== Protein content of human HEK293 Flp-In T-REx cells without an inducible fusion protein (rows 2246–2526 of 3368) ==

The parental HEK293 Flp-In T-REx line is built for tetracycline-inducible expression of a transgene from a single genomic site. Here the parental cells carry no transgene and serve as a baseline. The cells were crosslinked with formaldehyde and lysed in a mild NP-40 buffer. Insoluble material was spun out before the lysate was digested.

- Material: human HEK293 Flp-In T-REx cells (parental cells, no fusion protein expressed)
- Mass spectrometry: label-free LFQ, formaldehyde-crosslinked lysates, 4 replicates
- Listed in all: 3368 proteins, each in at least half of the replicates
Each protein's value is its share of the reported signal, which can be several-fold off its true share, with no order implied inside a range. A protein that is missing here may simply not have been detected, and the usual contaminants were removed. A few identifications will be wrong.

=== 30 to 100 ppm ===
gene,protein_name
ACAD11,Acyl-CoA dehydrogenase family member 11
AFDN,Afadin
ANKHD1,Ankyrin repeat and KH domain-containing protein 1
APLP2,Amyloid beta precursor like protein 2
APPL1,DCC-interacting protein 13-alpha
ARHGEF1,Rho guanine nucleotide exchange factor 1
CLGN,Calmegin
CTSA,Lysosomal protective protein
CWF19L1,CWF19-like protein 1
DCUN1D5,DCN1-like protein 5
DENR,Density-regulated protein
EDC3,Enhancer of mRNA-decapping protein 3
EPHA7,Ephrin type-A receptor 7
EPS15L1,Epidermal growth factor receptor substrate 15-like 1
FTO,Alpha-ketoglutarate-dependent dioxygenase FTO
FUNDC2,FUN14 domain-containing protein 2
GMPPB,Mannose-1-phosphate guanylyltransferase catalytic subunit beta
GPKOW,G-patch domain and KOW motifs-containing protein
GTF3C5,General transcription factor 3C polypeptide 5
HYPK,Huntingtin-interacting protein K
IDI1,Isopentenyl-diphosphate Delta-isomerase 1
JMJD6,Bifunctional arginine demethylase and lysyl-hydroxylase JMJD6
KCT2,Keratinocyte-associated transmembrane protein 2
KIF1A,Kinesin-like protein KIF1A
LSM12,Protein LSM12
MARS2,"Methionine--tRNA ligase, mitochondrial"
MBOAT7,Membrane-bound acylglycerophosphatidylinositol O-acyltransferase MBOAT7
MFF,Mitochondrial fission factor
MRPS12,Small ribosomal subunit protein uS12m
MSRB2,"Methionine-R-sulfoxide reductase B2, mitochondrial"
MTIF2,"Translation initiation factor IF-2, mitochondrial"
NDUFA11,NADH dehydrogenase [ubiquinone] 1 alpha subcomplex subunit 11
NLE1,Notchless protein homolog 1
NUTF2,Nuclear transport factor 2
NXN,Nucleoredoxin
OGFOD1,Prolyl 3-hydroxylase OGFOD1
OGFR,Opioid growth factor receptor
PREPL,Prolyl endopeptidase-like
PRKAA1,5'-AMP-activated protein kinase catalytic subunit alpha-1
PRKRA,Interferon-inducible double-stranded RNA-dependent protein kinase activator A
RETSAT,"All-trans-retinol 13,14-reductase"
RMDN1,Regulator of microtubule dynamics protein 1
SIRT1,NAD-dependent protein deacetylase sirtuin-1
SLC25A12,"Electrogenic aspartate/glutamate antiporter SLC25A12, mitochondrial"
TLE3,Transducin-like enhancer protein 3
TMEM230,Transmembrane protein 230
VTA1,Vacuolar protein sorting-associated protein VTA1 homolog

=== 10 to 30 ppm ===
gene,name
AAR2,Protein AAR2 homolog
ABCC4,ATP-binding cassette sub-family C member 4
ACOT8,Acyl-coenzyme A thioesterase 8
ACP2,Lysosomal acid phosphatase
ACSF3,"Malonate--CoA ligase ACSF3, mitochondrial"
ADAM9,Disintegrin and metalloproteinase domain-containing protein 9
ADGRE5,Adhesion G protein-coupled receptor E5
AHNAK,Neuroblast differentiation-associated protein AHNAK
AK1,Adenylate kinase isoenzyme 1
AK6,Adenylate kinase isoenzyme 6
AKT2,RAC-beta serine/threonine-protein kinase
ALG9,"Alpha-1,2-mannosyltransferase ALG9"
AMPD2,AMP deaminase 2
AP2M1,AP-2 complex subunit mu
ARAF,Serine/threonine-protein kinase A-Raf
ARHGAP1,Rho GTPase-activating protein 1
ARMT1,Damage-control phosphatase ARMT1
ASPH,Aspartyl/asparaginyl beta-hydroxylase
ASPSCR1,Tether containing UBX domain for GLUT4
ATP11C,Phospholipid-transporting ATPase IG
ATP6V1C1,V-type proton ATPase subunit C 1
ATXN2,Ataxin-2
B3GAT3,Galactosylgalactosylxylosylprotein 3-beta-glucuronosyltransferase 3
BAG3,BAG family molecular chaperone regulator 3
BAIAP2L1,BAR/IMD domain-containing adapter protein 2-like 1
BAK1,Bcl-2 homologous antagonist/killer
BCKDK,Branched-chain alpha-ketoacid dehydrogenase kinase
BICD2,Protein bicaudal D homolog 2
BPHL,Serine hydrolase BPHL
BRD4,Bromodomain-containing protein 4
BUB1B,Mitotic checkpoint serine/threonine-protein kinase BUB1 beta
CAMK1,Calcium/calmodulin-dependent protein kinase type 1
CAPN1,Calpain-1 catalytic subunit
CBFB,Core-binding factor subunit beta
CD99L2,CD99 antigen-like protein 2
CDH2,Cadherin-2
CDK5,Cyclin-dependent kinase 5
CDS2,Phosphatidate cytidylyltransferase 2
CFDP1,Craniofacial development protein 1
CIP2A,Protein CIP2A
CIRBP,Cold-inducible RNA-binding protein
CLASP2,CLIP-associating protein 2
CMC4,Cx9C motif-containing protein 4
CMTR1,Cap-specific mRNA (nucleoside-2'-O-)-methyltransferase 1
COPS7B,COP9 signalosome complex subunit 7b
CRELD2,Protein disulfide isomerase CRELD2
CTNNBL1,Beta-catenin-like protein 1
CYP20A1,Cytochrome P450 20A1
DAG1,Dystroglycan 1
DAZAP1,DAZ-associated protein 1
DDX21,Nucleolar RNA helicase 2
DNAJC11,DnaJ homolog subfamily C member 11
DNAJC9,DnaJ homolog subfamily C member 9
DPY19L3,Protein C-mannosyl-transferase DPY19L3
DUSP3,Dual specificity protein phosphatase 3
DYNLT1,Dynein light chain Tctex-type 1
ECE1,Endothelin-converting enzyme 1
ELP2,Elongator complex protein 2
ELP3,Elongator complex protein 3
EMC10,ER membrane protein complex subunit 10
ENOPH1,Enolase-phosphatase E1
ENPP1,Ectonucleotide pyrophosphatase/phosphodiesterase family member 1
EPCAM,Epithelial cell adhesion molecule
EPS15,Epidermal growth factor receptor substrate 15
EXOC5,Exocyst complex component 5
F11R,Junctional adhesion molecule A
FAIM,Fas apoptotic inhibitory molecule 1
FAM114A2,Protein FAM114A2
FAM98A,Protein FAM98A
FBN2,Fibrillin-2
FDX1,"Adrenodoxin, mitochondrial"
FLVCR1,Choline/ethanolamine transporter FLVCR1
FTH1,Ferritin heavy chain
FUCA2,Plasma alpha-L-fucosidase
GABPA,GA-binding protein alpha chain
GATB,"Glutamyl-tRNA(Gln) amidotransferase subunit B, mitochondrial"
GATC,"Glutamyl-tRNA(Gln) amidotransferase subunit C, mitochondrial"
GATD1,Glutamine amidotransferase-like class 1 domain-containing protein 1
GCAT,"2-amino-3-ketobutyrate coenzyme A ligase, mitochondrial"
GEMIN4,Gem-associated protein 4
GFM2,"Ribosome-releasing factor 2, mitochondrial"
GIGYF2,GRB10-interacting GYF protein 2
GINS3,DNA replication complex GINS protein PSF3
GMFB,Glia maturation factor beta
GNG12,Guanine nucleotide-binding protein G(I)/G(S)/G(O) subunit gamma-12
GOLPH3,Golgi phosphoprotein 3
GPN1,GPN-loop GTPase 1
GPR89B/GPR89A,Golgi pH regulator B
GPX1,Glutathione peroxidase 1
GTPBP10,GTP-binding protein 10
GTPBP3,"5-taurinomethyluridine-[tRNA] synthase subunit GTPB3, mitochondrial"
HEXIM1,Protein HEXIM1
HSPE1-MOB4,"10 kDa heat shock protein, mitochondrial"
ICMT,Protein-S-isoprenylcysteine O-methyltransferase
IGF2BP2,Insulin-like growth factor 2 mRNA-binding protein 2
IGF2BP3,Insulin-like growth factor 2 mRNA-binding protein 3
IPO11,Importin-11
IST1,IST1 homolog
ITGA6,Integrin alpha-6
IVNS1ABP,Influenza virus NS1A-binding protein
KCTD15,BTB/POZ domain-containing protein KCTD15
KIF2A,Kinesin-like protein KIF2A
LAMP2,Lysosome-associated membrane glycoprotein 2
LARP4,La-related protein 4
LIG3,DNA ligase 3
LIMA1,LIM domain and actin-binding protein 1
LPCAT2,Lysophosphatidylcholine acyltransferase 2
LSM3,U6 snRNA-associated Sm-like protein LSm3
LYRM2,LYR motif-containing protein 2
MAN1A1,"Mannosyl-oligosaccharide 1,2-alpha-mannosidase IA"
MAZ,Myc-associated zinc finger protein
MCTS1/MCTS2,Malignant T-cell-amplified sequence 1
MECR,"Enoyl-[acyl-carrier-protein] reductase, mitochondrial"
METTL2B,tRNA N(3)-cytidine methyltransferase METTL2B
MFN1,Mitofusin-1
MON2,Protein MON2 homolog
MPP1,55 kDa erythrocyte membrane protein
MRFAP1,MORF4 family-associated protein 1
MRPL32,Large ribosomal subunit protein bL32m
MRPL51,Large ribosomal subunit protein mL51
MTA1,Metastasis-associated protein MTA1
MTARC2,Mitochondrial amidoxime reducing component 2
MTMR1,Phosphatidylinositol-3-phosphate phosphatase MTMR1
NCBP1,Nuclear cap-binding protein subunit 1
NDUFC2/NDUFC2-KCTD14,NADH dehydrogenase [ubiquinone] 1 subunit C2
NECTIN2,Nectin-2
NEDD4L,E3 ubiquitin-protein ligase NEDD4-like
NEDD8,Ubiquitin-like protein NEDD8
NEK7,Serine/threonine-protein kinase Nek7
NELFA,Negative elongation factor A
NMD3,60S ribosomal export protein NMD3
NOSIP,Nitric oxide synthase-interacting protein
NSUN4,5-cytosine rRNA methyltransferase NSUN4
NUBP2,Cytosolic Fe-S cluster assembly factor NUBP2
NUDCD2,NudC domain-containing protein 2
NUDT9,"ADP-ribose pyrophosphatase, mitochondrial"
NUFIP2,FMR1-interacting protein NUFIP2
NUP88,Nuclear pore complex protein Nup88
OS9,Protein OS-9
PALLD,Palladin
PANK4,4'-phosphopantetheine phosphatase
PAWR,PRKC apoptosis WT1 regulator protein
PBDC1,Protein PBDC1
PCBD1,Pterin-4-alpha-carbinolamine dehydratase
PDXK,Pyridoxal kinase
PEX19/DCAF8,Peroxisomal biogenesis factor 19
PHAX,Phosphorylated adapter RNA export protein
PHF6,PHD finger protein 6
PICALM,Phosphatidylinositol-binding clathrin assembly protein
PIGG,"GPI ethanolamine phosphate transferase 2, catalytic subunit"
PIP4K2C,Phosphatidylinositol 5-phosphate 4-kinase type-2 gamma
PKN1,Serine/threonine-protein kinase N1
POLD1,DNA polymerase delta catalytic subunit
POLG,DNA polymerase subunit gamma-1
POLR1C,DNA-directed RNA polymerases I and III subunit RPAC1
POLR2I,DNA-directed RNA polymerase II subunit RPB9
PPM1F,Protein phosphatase 1F
PPP2R1B,Serine/threonine-protein phosphatase 2A 65 kDa regulatory subunit A beta isoform
PPP3CA,Protein phosphatase 3 catalytic subunit alpha
PPP6R1,Serine/threonine-protein phosphatase 6 regulatory subunit 1
PRIM1,DNA primase small subunit
PRPSAP1,Phosphoribosyl pyrophosphate synthase-associated protein 1
PSME2,Proteasome activator complex subunit 2
PTGR3,Prostaglandin reductase 3
PYM1,Partner of Y14 and mago
QDPR,Dihydropteridine reductase
QRICH1,Transcriptional regulator QRICH1
RAB12,Ras-related protein Rab-12
RAB24,Ras-related protein Rab-24
RABGGTB,Geranylgeranyl transferase type-2 subunit beta
RAP1GDS1,Rap1 GTPase-GDP dissociation stimulator 1
RAP2B,Ras-related protein Rap-2b
RBM25,RNA-binding protein 25
RBM42,RNA-binding protein 42
RBPJ,Recombining binding protein suppressor of hairless
RIOK2,Serine/threonine-protein kinase RIO2
RNASEH2C,Ribonuclease H2 subunit C
RNF114,E3 ubiquitin-protein ligase RNF114
RNF20,E3 ubiquitin-protein ligase BRE1A
RNPS1,RNA-binding protein with serine-rich domain 1
RTL8C/RTL8B,Retrotransposon Gag-like protein 8C
RTN1,Reticulon-1
SCAF4,SR-related and CTD-associated factor 4
SLC30A9,"Proton-coupled zinc antiporter SLC30A9, mitochondrial"
SLC4A2,Anion exchange protein 2
SMAD4,Mothers against decapentaplegic homolog 4
SMARCC1,SWI/SNF complex subunit SMARCC1
SMG9,Nonsense-mediated mRNA decay factor SMG9
SMPD4,Sphingomyelin phosphodiesterase 4
SNAPIN,SNARE-associated protein Snapin
SNRNP40,U5 small nuclear ribonucleoprotein 40 kDa protein
SNRPG/SNRPGP15,Small nuclear ribonucleoprotein G
SPC25,Kinetochore protein Spc25
SPRYD7,SPRY domain-containing protein 7
SRRM1,Serine/arginine repetitive matrix protein 1
SRSF5,Serine/arginine-rich splicing factor 5
STEAP3,Metalloreductase STEAP3
STK24,Serine/threonine-protein kinase 24
STRN4,Striatin-4
STX17,Syntaxin-17
STX4,Syntaxin-4
STX6,Syntaxin-6
SUPT6H,Transcription elongation factor SPT6
TACC1,Transforming acidic coiled-coil-containing protein 1
TDRKH,Tudor and KH domain-containing protein
THRAP3,Thyroid hormone receptor-associated protein 3
TIGAR,"Fructose-2,6-bisphosphatase TIGAR"
TM9SF1,Transmembrane 9 superfamily member 1
TMEM11,"Transmembrane protein 11, mitochondrial"
TMEM115,Transmembrane protein 115
TMEM126A,Transmembrane protein 126A
TMEM259,Membralin
TMEM263,Transmembrane protein 263
TMEM65,Transmembrane protein 65
TOP2A,DNA topoisomerase 2-alpha
TOR1B,Torsin-1B
TPRG1L,Tumor protein p63-regulated gene 1-like protein
TRAFD1,TRAF-type zinc finger domain-containing protein 1
TUBB4A,Tubulin beta-4A chain
TUBGCP3,Gamma-tubulin complex component 3
TWF2,Twinfilin-2
TXNDC15,Thioredoxin domain-containing protein 15
TXNDC9,Thioredoxin domain-containing protein 9
U2AF1,Splicing factor U2AF 35 kDa subunit
UBAC2,Ubiquitin-associated domain-containing protein 2
UBE2Z,Ubiquitin-conjugating enzyme E2 Z
UBE3A,Ubiquitin-protein ligase E3A
UFSP2,Ufm1-specific protease 2
USP15,Ubiquitin carboxyl-terminal hydrolase 15
VPS16,Vacuolar protein sorting-associated protein 16 homolog
VPS26B,Vacuolar protein sorting-associated protein 26B
WLS,Protein wntless homolog
YIPF5,Protein YIPF5
ZFPL1,Zinc finger protein-like 1